**SEC14 like lipid binding 2 (SEC14L2), Macaca mulatta**

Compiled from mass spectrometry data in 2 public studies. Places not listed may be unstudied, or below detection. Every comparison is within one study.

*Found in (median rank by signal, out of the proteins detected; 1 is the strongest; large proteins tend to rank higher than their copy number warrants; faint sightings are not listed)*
• liver | #580 of 4900 (1 study)
• skeletal muscle | #1100 of 2000 (1 study)
• seminal plasma | #1000 of 1600 (1 study)
• adrenal gland | #2400 of 7100 (1 study)
• kidney | #2200 of 5900 (1 study)
• supramarginal gyrus | #2400 of 6200 (1 study)
• lung | #2400 of 6200 (1 study)
• thymus | #2600 of 6800 (1 study)
• stomach | #2600 of 6600 (1 study)
• heart | #1900 of 3300 (1 study)
• cecum | #2600 of 6500 (1 study)
• pancreas | #2700 of 5300 (1 study)
• hypothalamus | #3000 of 6100 (1 study)
• duodenum | #3100 of 5900 (1 study)
• superior temporal gyrus | #3300 of 6000 (1 study)
• frontal pole | #3700 of 6000 (1 study)
• hippocampus | #3600 of 5800 (1 study)
• spleen | #4400 of 6400 (1 study)